== Sus scrofa TMTC3 – dolichyl-phosphate-mannose--protein mannosyltransferase ==

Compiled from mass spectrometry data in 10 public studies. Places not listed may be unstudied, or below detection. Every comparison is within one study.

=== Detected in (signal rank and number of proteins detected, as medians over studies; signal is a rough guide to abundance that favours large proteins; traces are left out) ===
- anterior pituitary cells; no. 440 of 6400 (1 study)
- lung lower lobe; no. 1200 of 3200 (1 study)
- proximal colon; no. 1600 of 3500 (1 study)
- stomach pylorus; no. 1700 of 3000 (1 study)
- granulosa cells; no. 1900 of 3700 (2 studies, 1900 to 2000)
- pancreatic ductal organoids; no. 3300 of 8300 (1 study)
- pancreas; no. 3700 of 6500 (2 studies, 3600 to 3800)
- pituitary gland; no. 4200 of 6400 (1 study)
- lung; no. 4200 of 6100 (1 study)